Plasma proteins biotinylated by membrane-anchored TurboID in mouse hepatocytes

An adeno-associated virus with the hepatocyte-specific TBG promoter expressed TurboID, an engineered biotin ligase. The enzyme was anchored by a transmembrane segment from PDGFR-beta so that it faces the lumen of the secretory pathway and the cell exterior. Mice were given biotin, and biotin-labeled proteins released by hepatocytes into the blood were captured from plasma with streptavidin beads. Control mice received an AAV without this labeling enzyme.

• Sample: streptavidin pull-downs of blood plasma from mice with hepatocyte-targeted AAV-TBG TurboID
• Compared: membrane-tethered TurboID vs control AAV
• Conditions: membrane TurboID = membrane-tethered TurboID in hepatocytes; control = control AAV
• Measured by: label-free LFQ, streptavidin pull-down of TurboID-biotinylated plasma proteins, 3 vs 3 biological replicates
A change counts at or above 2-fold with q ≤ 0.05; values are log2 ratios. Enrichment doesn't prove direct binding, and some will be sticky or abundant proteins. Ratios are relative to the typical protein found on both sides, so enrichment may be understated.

Of 110 proteins tested, 18 were enriched.

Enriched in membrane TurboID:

| Gene | Protein | Log2 ratio | Replicates agreeing |
| --- | --- | --- | --- |
| Mbl1 | Mannose-binding protein A | +5.2 | 3/3 |
| C8g | Complement component C8 gamma chain | +4.3 | 3/3 |
| Itih1 | Inter-alpha-trypsin inhibitor heavy chain H1 | +4.3 | 3/3 |
| Egfr | Epidermal growth factor receptor | +4.3 | 3/3 |
| Lifr | Leukemia inhibitory factor receptor | +3.8 | 3/3 |
| C9 | Complement component C9 | +3.7 | 3/3 |
| Cfi | Complement factor I | +3.5 | 3/3 |
| Mbl2 | Mannose-binding protein C | +3.4 | 3/3 |
| Inhca | Inhibitor of carbonic anhydrase | +3.2 | 3/3 |
| C5 | Complement C5 | +3.1 | 3/3 |
| C8a | Complement component C8 alpha chain | +3.1 | 3/3 |
| C8b | Complement component C8 beta chain | +2.5 | 3/3 |
| Afm | Afamin | +2.3 | 3/3 |
| Mug1 | Murinoglobulin-1 | +1.9 | 3/3 |
| Pzp | Pregnancy zone protein | +1.8 | 3/3 |
| F2 | Prothrombin | +1.6 | 3/3 |
| Fgb | Fibrinogen beta chain | +1.5 | 3/3 |
| Fgg | Fibrinogen gamma chain | +1.3 | 3/3 |

The most enriched proteins are classic hepatocyte-secreted plasma proteins, including complement C5, C8 and C9, mannose-binding lectins, complement factor I, inter-alpha-trypsin inhibitor H1, afamin, prothrombin and fibrinogen chains. Egfr and Lifr probably represent their soluble shed or secreted forms. These are enrichment values from a bead capture, so they do not reflect plasma concentrations, and co-purifying partners of labeled proteins can also appear.